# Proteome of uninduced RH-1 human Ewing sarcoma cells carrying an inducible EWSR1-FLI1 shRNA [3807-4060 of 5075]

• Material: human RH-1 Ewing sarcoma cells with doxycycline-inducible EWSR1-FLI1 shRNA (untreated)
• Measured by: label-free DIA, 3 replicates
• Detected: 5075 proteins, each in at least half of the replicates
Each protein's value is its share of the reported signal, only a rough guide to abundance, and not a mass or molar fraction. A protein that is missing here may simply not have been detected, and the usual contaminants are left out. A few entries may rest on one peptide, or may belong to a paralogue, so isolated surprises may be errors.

CHD1L (Chromodomain-helicase-DNA-binding protein 1-like): 10 ppm; TUT4 (Terminal uridylyltransferase 4): 10 ppm; RHOBTB3 (Rho-related BTB domain-containing protein 3): 10 ppm; CENPK (Centromere protein K): 10 ppm; TMEM192 (Transmembrane protein 192): 10 ppm; USP34 (Ubiquitin carboxyl-terminal hydrolase 34): 10 ppm; DHX33 (ATP-dependent RNA helicase DHX33): 10 ppm; ALKBH5 (RNA demethylase ALKBH5): 10 ppm; UBE2G2 (Ubiquitin-conjugating enzyme E2 G2): 10 ppm; FRMPD3 (FERM and PDZ domain-containing protein 3): 10 ppm; PPFIA3 (Liprin-alpha-3): 10 ppm; THEM6 (Protein THEM6): 9.9 ppm.
FAM133B (Protein FAM133B): 9.9 ppm; ASF1A (Histone chaperone ASF1A): 9.9 ppm; DEGS1 (Sphingolipid delta(4)-desaturase DES1): 9.9 ppm; RIMOC1 (RAB7A-interacting MON1-CCZ1 complex subunit 1): 9.9 ppm; RGS3 (Regulator of G-protein signaling 3): 9.9 ppm; SLC25A20 (Mitochondrial carnitine/acylcarnitine carrier protein): 9.9 ppm; C5orf22 (UPF0489 protein C5orf22): 9.9 ppm; SGTB (Small glutamine-rich tetratricopeptide repeat-containing protein beta): 9.8 ppm; NDC80 (Kinetochore protein NDC80 homolog): 9.8 ppm; CKM (Creatine kinase M-type): 9.8 ppm; NACA4P (Putative nascent polypeptide-associated complex subunit alpha-like protein): 9.8 ppm; SLC2A6 (Solute carrier family 2, facilitated glucose transporter member 6): 9.8 ppm.
RPP40 (Ribonuclease P protein subunit p40): 9.8 ppm; ARHGEF25 (Rho guanine nucleotide exchange factor 25): 9.8 ppm; LEO1 (RNA polymerase-associated protein LEO1): 9.8 ppm; SERPINA5 (Plasma serine protease inhibitor): 9.8 ppm; COX15 (Heme A synthase COX15): 9.8 ppm; RRP15 (RRP15-like protein): 9.7 ppm; ELMOD2 (ELMO domain-containing protein 2): 9.7 ppm; NECTIN2 (Nectin-2): 9.7 ppm; H1-0 (Histone H1.0): 9.7 ppm; LIPA (Lysosomal acid lipase/cholesteryl ester hydrolase): 9.7 ppm; MRGBP (MRG/MORF4L-binding protein): 9.6 ppm; ACTL6B (Actin-like protein 6B): 9.6 ppm.
GSTT1 (Glutathione S-transferase theta-1): 9.6 ppm; ABCD1 (ATP-binding cassette sub-family D member 1): 9.6 ppm; XXYLT1 (Xyloside xylosyltransferase 1): 9.6 ppm; TARBP2 (RISC-loading complex subunit TARBP2): 9.6 ppm; PAWR (PRKC apoptosis WT1 regulator protein): 9.6 ppm; CCDC80 (Coiled-coil domain-containing protein 80): 9.5 ppm; MRPL51 (Large ribosomal subunit protein mL51): 9.5 ppm; TSR2 (Pre-rRNA-processing protein TSR2 homolog): 9.5 ppm; MTERF3 (Transcription termination factor 3, mitochondrial): 9.5 ppm; TPRKB (EKC/KEOPS complex subunit TPRKB): 9.5 ppm; RPS27L (Ribosomal protein eS27-like): 9.5 ppm; WDR91 (WD repeat-containing protein 91): 9.5 ppm.
PUM2 (Pumilio homolog 2): 9.5 ppm; UXT (Protein UXT): 9.4 ppm; CTPS2 (CTP synthase 2): 9.4 ppm; ADPGK (ADP-dependent glucokinase): 9.4 ppm; RSBN1 (Lysine-specific demethylase 9): 9.4 ppm; OVCA2 (Esterase OVCA2): 9.4 ppm; WIPI2 (WD repeat domain phosphoinositide-interacting protein 2): 9.4 ppm; ISY1 (Pre-mRNA-splicing factor ISY1 homolog): 9.4 ppm; SNRPC (U1 small nuclear ribonucleoprotein C): 9.4 ppm; PHF5A (PHD finger-like domain-containing protein 5A): 9.4 ppm; TAMM41 (Phosphatidate cytidylyltransferase, mitochondrial): 9.4 ppm; SCML2 (Sex comb on midleg-like protein 2): 9.4 ppm.
NUDT4 (Diphosphoinositol polyphosphate phosphohydrolase 2): 9.3 ppm; CRBN (Protein cereblon): 9.3 ppm; NFYC (Nuclear transcription factor Y subunit gamma): 9.3 ppm; MARF1 (Meiosis regulator and mRNA stability factor 1): 9.3 ppm; STIM1 (Stromal interaction molecule 1): 9.3 ppm; GUK1 (Guanylate kinase): 9.3 ppm; TRIP4 (Activating signal cointegrator 1): 9.3 ppm; MPEG1 (Macrophage-expressed gene 1 protein): 9.3 ppm; CWC15 (Spliceosome-associated protein CWC15 homolog): 9.3 ppm; THUMPD3 (tRNA (guanine(6)-N(2))-methyltransferase THUMP3): 9.2 ppm; CCDC137 (Coiled-coil domain-containing protein 137): 9.2 ppm; IFIT5 (Interferon-induced protein with tetratricopeptide repeats 5): 9.2 ppm.
PDK4 ([Pyruvate dehydrogenase (acetyl-transferring)] kinase isozyme 4, mitochondrial): 9.2 ppm; SYT1 (Synaptotagmin-1): 9.2 ppm; EXOSC5 (Exosome complex component RRP46): 9.2 ppm; TMED4 (Transmembrane emp24 domain-containing protein 4): 9.2 ppm; TMEM222 (Transmembrane protein 222): 9.2 ppm; ASPH (Aspartyl/asparaginyl beta-hydroxylase): 9.2 ppm; GPN3 (GPN-loop GTPase 3): 9.2 ppm; PHACTR4 (Phosphatase and actin regulator 4): 9.2 ppm; TRAF3IP3 (TRAF3-interacting JNK-activating modulator): 9.2 ppm; ODF2 (Outer dense fiber protein 2): 9.2 ppm; HSF1 (Heat shock factor protein 1): 9.2 ppm; PAAF1 (Proteasomal ATPase-associated factor 1): 9.2 ppm.
AGFG1 (Arf-GAP domain and FG repeat-containing protein 1): 9.1 ppm; TIMMDC1 (Complex I assembly factor TIMMDC1, mitochondrial): 9.1 ppm; GPN1 (GPN-loop GTPase 1): 9.1 ppm; LYPLAL1 (Lysophospholipase-like protein 1): 9.1 ppm; FCSK (L-fucose kinase): 9.1 ppm; SDHC (Succinate dehydrogenase cytochrome b560 subunit, mitochondrial): 9.1 ppm; TUSC3 (Dolichyl-diphosphooligosaccharide--protein glycosyltransferase subunit TUSC3): 9.1 ppm; DNAJC19 (Mitochondrial import inner membrane translocase subunit TIM14): 9.1 ppm; FSAF1 (40S small subunit processome assembly factor 1): 9.1 ppm; UBAP2 (Ubiquitin-associated protein 2): 9.1 ppm; RPS21 (Small ribosomal subunit protein eS21): 9.1 ppm; UBE2H (Ubiquitin-conjugating enzyme E2 H): 9.1 ppm.
ISOC1 (Isochorismatase domain-containing protein 1): 9.1 ppm; HEATR6 (HEAT repeat-containing protein 6): 9.1 ppm; GGPS1 (Geranylgeranyl pyrophosphate synthase): 9 ppm; TACC2 (Transforming acidic coiled-coil-containing protein 2): 9 ppm; DLG3 (Disks large homolog 3): 9 ppm; SLC29A1 (Equilibrative nucleoside transporter 1): 9 ppm; SIRT1 (NAD-dependent protein deacetylase sirtuin-1): 9 ppm; PPOX (Protoporphyrinogen oxidase): 9 ppm; ZWILCH (Protein zwilch homolog): 9 ppm; DHODH (Dihydroorotate dehydrogenase (quinone), mitochondrial): 8.9 ppm; ZC3H8 (Zinc finger CCCH domain-containing protein 8): 8.9 ppm; RDH14 (Retinol dehydrogenase 14): 8.9 ppm.
RPUSD2 (Pseudouridylate synthase RPUSD2): 8.9 ppm; CEP41 (Centrosomal protein of 41 kDa): 8.9 ppm; SRGAP2 (SLIT-ROBO Rho GTPase-activating protein 2): 8.8 ppm; HECTD4 (Probable E3 ubiquitin-protein ligase HECTD4): 8.8 ppm; AGO2 (Protein argonaute-2): 8.8 ppm; GMFB (Glia maturation factor beta): 8.8 ppm; SPC24 (Kinetochore protein Spc24): 8.8 ppm; ADO (2-aminoethanethiol dioxygenase): 8.8 ppm; COMMD10 (COMM domain-containing protein 10): 8.8 ppm; PARD3B (Partitioning defective 3 homolog B): 8.7 ppm; MSI2 (RNA-binding protein Musashi homolog 2): 8.7 ppm; ACTG1 (Actin, cytoplasmic 2): 8.7 ppm.
INTS12 (Integrator complex subunit 12): 8.7 ppm; PIH1D1 (PIH1 domain-containing protein 1): 8.7 ppm; RNF123 (E3 ubiquitin-protein ligase RNF123): 8.7 ppm; GXYLT1 (Glucoside xylosyltransferase 1): 8.7 ppm; MPP2 (MAGUK p55 subfamily member 2): 8.7 ppm; HMG20A (High mobility group protein 20A): 8.7 ppm; PDE6D (Retinal rod rhodopsin-sensitive cGMP 3',5'-cyclic phosphodiesterase subunit delta): 8.7 ppm; TMT1B (Thiol S-methyltransferase TMT1B): 8.7 ppm; ARRB2 (Beta-arrestin-2): 8.7 ppm; ARFIP2 (Arfaptin-2): 8.6 ppm; RBX1 (E3 ubiquitin-protein ligase RBX1): 8.6 ppm; CDK11B (Cyclin-dependent kinase 11B): 8.6 ppm.
MEAK7 (MTOR-associated protein MEAK7): 8.6 ppm; TIMM21 (Mitochondrial import inner membrane translocase subunit Tim21): 8.6 ppm; STX4 (Syntaxin-4): 8.6 ppm; ELMO2 (Engulfment and cell motility protein 2): 8.6 ppm; TCF12 (Transcription factor 12): 8.6 ppm; MRPL32 (Large ribosomal subunit protein bL32m): 8.6 ppm; RARS2 (Probable arginine--tRNA ligase, mitochondrial): 8.6 ppm; DYNLL2 (Dynein light chain 2, cytoplasmic): 8.6 ppm; SUCO (SUN domain-containing ossification factor): 8.6 ppm; NDUFAF3 (NADH dehydrogenase [ubiquinone] 1 alpha subcomplex assembly factor 3): 8.5 ppm; FAT1 (Protocadherin Fat 1): 8.5 ppm; MT-ND4 (NADH-ubiquinone oxidoreductase chain 4): 8.5 ppm.
FSD1 (Fibronectin type III and SPRY domain-containing protein 1): 8.5 ppm; L2HGDH (L-2-hydroxyglutarate dehydrogenase, mitochondrial): 8.5 ppm; TMA7 (Translation machinery-associated protein 7): 8.5 ppm; EMC10 (ER membrane protein complex subunit 10): 8.5 ppm; MBNL1 (Muscleblind-like protein 1): 8.5 ppm; VPS33A (Vacuolar protein sorting-associated protein 33A): 8.5 ppm; ITGB8 (Integrin beta-8): 8.5 ppm; PCBD1 (Pterin-4-alpha-carbinolamine dehydratase): 8.5 ppm; USP19 (Ubiquitin carboxyl-terminal hydrolase 19): 8.5 ppm; MRPL53 (Large ribosomal subunit protein mL53): 8.4 ppm; COLGALT2 (Procollagen galactosyltransferase 2): 8.4 ppm; DPAGT1 (UDP-N-acetylglucosamine--dolichyl-phosphate N-acetylglucosaminephosphotransferase): 8.4 ppm.
CD40 (Tumor necrosis factor receptor superfamily member 5): 8.4 ppm; GTF2E1 (General transcription factor IIE subunit 1): 8.4 ppm; HPF1 (Histone PARylation factor 1): 8.4 ppm; ELMO1 (Engulfment and cell motility protein 1): 8.4 ppm; NSD3 (Histone-lysine N-methyltransferase NSD3): 8.3 ppm; CDK13 (Cyclin-dependent kinase 13): 8.3 ppm; UXS1 (UDP-glucuronic acid decarboxylase 1): 8.3 ppm; TRMT11 (tRNA (guanine(10)-N(2))-methyltransferase TRMT11): 8.3 ppm; SEPTIN5 (Septin-5): 8.2 ppm; TMEM41B (Transmembrane protein 41B): 8.2 ppm; NCALD (Neurocalcin-delta): 8.2 ppm; COQ3 (Ubiquinone biosynthesis O-methyltransferase, mitochondrial): 8.2 ppm.
NUDT16L1 (Tudor-interacting repair regulator protein): 8.2 ppm; ABI1 (Abl interactor 1): 8.2 ppm; PNMA2 (Paraneoplastic antigen Ma2): 8.2 ppm; DNAJC3 (DnaJ homolog subfamily C member 3): 8.2 ppm; PIR (Pirin): 8.2 ppm; NUDCD2 (NudC domain-containing protein 2): 8.2 ppm; PCF11 (Pre-mRNA cleavage complex 2 protein Pcf11): 8.2 ppm; PHKA1 (Phosphorylase b kinase regulatory subunit alpha, skeletal muscle isoform): 8.2 ppm; NDUFAB1 (Acyl carrier protein, mitochondrial): 8.1 ppm; LAMTOR1 (Ragulator complex protein LAMTOR1): 8.1 ppm; MAP2K3 (Dual specificity mitogen-activated protein kinase kinase 3): 8.1 ppm; ARHGAP25 (Rho GTPase-activating protein 25): 8.1 ppm.
SMAP1 (Stromal membrane-associated protein 1): 8.1 ppm; MRPL57 (Large ribosomal subunit protein mL63): 8.1 ppm; NOMO2 (BOS complex subunit NOMO2): 8.1 ppm; PTPN2 (Tyrosine-protein phosphatase non-receptor type 2): 8.1 ppm; FAHD1 (Oxaloacetate tautomerase FAHD1, mitochondrial): 8.1 ppm; CHMP1A (Charged multivesicular body protein 1a): 8.1 ppm; RAB23 (Ras-related protein Rab-23): 8.1 ppm; EHBP1L1 (EH domain-binding protein 1-like protein 1): 8.1 ppm; MPRIP (Myosin phosphatase Rho-interacting protein): 8.1 ppm; RAP1B (Ras-related protein Rap-1b): 8.1 ppm; ZNF787 (Zinc finger protein 787): 8 ppm; CPQ (Carboxypeptidase Q): 8 ppm.
PDCL (Phosducin-like protein): 8 ppm; RMND5A (E3 ubiquitin-protein transferase RMND5A): 8 ppm; OTULIN (Ubiquitin thioesterase otulin): 8 ppm; NHSL3 (NHS-like protein 3): 8 ppm; URM1 (Ubiquitin-related modifier 1): 8 ppm; DCTN5 (Dynactin subunit 5): 8 ppm; EIF2AK4 (eIF-2-alpha kinase GCN2): 8 ppm; OLFML1 (Olfactomedin-like protein 1): 8 ppm; PRKACG (cAMP-dependent protein kinase catalytic subunit gamma): 7.9 ppm; CHRAC1 (Chromatin accessibility complex protein 1): 7.9 ppm; RGS10 (Regulator of G-protein signaling 10): 7.9 ppm; SLC37A4 (Glucose-6-phosphate exchanger SLC37A4): 7.9 ppm.
NDUFA3 (NADH dehydrogenase [ubiquinone] 1 alpha subcomplex subunit 3): 7.9 ppm; DAB2 (Disabled homolog 2): 7.9 ppm; NUDT9 (ADP-ribose pyrophosphatase, mitochondrial): 7.9 ppm; RBM45 (RNA-binding protein 45): 7.9 ppm; ALKAL2 (ALK and LTK ligand 2): 7.9 ppm; AGRN (Agrin): 7.9 ppm; RABAC1 (Prenylated Rab acceptor protein 1): 7.9 ppm; ARID4B (AT-rich interactive domain-containing protein 4B): 7.9 ppm; PTCD1 (Pentatricopeptide repeat-containing protein 1, mitochondrial): 7.8 ppm; B4GAT1 (Beta-1,4-glucuronyltransferase 1): 7.8 ppm; PTP4A2 (Protein tyrosine phosphatase type IVA 2): 7.8 ppm; VAMP7 (Vesicle-associated membrane protein 7): 7.8 ppm.
THG1L (Probable tRNA(His) guanylyltransferase): 7.8 ppm; PMS2 (Mismatch repair endonuclease PMS2): 7.8 ppm; SLC39A7 (Zinc transporter SLC39A7): 7.8 ppm; LAGE3 (EKC/KEOPS complex subunit LAGE3): 7.8 ppm; PDYN (Proenkephalin-B): 7.8 ppm; SFXN4 (Sideroflexin-4): 7.8 ppm; ROCK1 (Rho-associated protein kinase 1): 7.8 ppm; COTL1 (Coactosin-like protein): 7.8 ppm; DIAPH2 (Protein diaphanous homolog 2): 7.8 ppm; DPP7 (Dipeptidyl peptidase 2): 7.7 ppm; ZC3H4 (Zinc finger CCCH domain-containing protein 4): 7.7 ppm; TTYH3 (Protein tweety homolog 3): 7.7 ppm.
SYDE1 (Rho GTPase-activating protein SYDE1): 7.7 ppm; RDH13 (Retinol dehydrogenase 13): 7.7 ppm; NRM (Nurim): 7.7 ppm; RAB6B (Ras-related protein Rab-6B): 7.7 ppm; SMC6 (Structural maintenance of chromosomes protein 6): 7.6 ppm; PARVA (Alpha-parvin): 7.6 ppm; CUX1 (Homeobox protein cut-like 1): 7.6 ppm; DPM3 (Dolichol-phosphate mannosyltransferase subunit 3): 7.6 ppm; CREB1 (Cyclic AMP-responsive element-binding protein 1): 7.6 ppm; DYNLT3 (Dynein light chain Tctex-type 3): 7.6 ppm; COMMD4 (COMM domain-containing protein 4): 7.6 ppm; NAA20 (N-alpha-acetyltransferase 20): 7.6 ppm.
CAVIN2 (Caveolae-associated protein 2): 7.6 ppm; CGGBP1 (CGG triplet repeat-binding protein 1): 7.6 ppm; MAF1 (Repressor of RNA polymerase III transcription MAF1 homolog): 7.6 ppm; ERG28 (Ergosterol biosynthetic protein 28 homolog): 7.6 ppm; KIF13A (Kinesin-like protein KIF13A): 7.6 ppm; CWF19L2 (CWF19-like protein 2): 7.5 ppm; RAB11FIP5 (Rab11 family-interacting protein 5): 7.5 ppm; AMPH (Amphiphysin): 7.5 ppm; KRTCAP2 (Dolichyl-diphosphooligosaccharide--protein glycosyltransferase subunit KCP2): 7.5 ppm; MRPL35 (Large ribosomal subunit protein bL35m): 7.5 ppm; ERGIC2 (Endoplasmic reticulum-Golgi intermediate compartment protein 2): 7.5 ppm; NKX2-1 (Homeobox protein Nkx-2.1): 7.5 ppm.
NOP9 (Nucleolar protein 9): 7.5 ppm; PACS1 (Phosphofurin acidic cluster sorting protein 1): 7.5 ppm.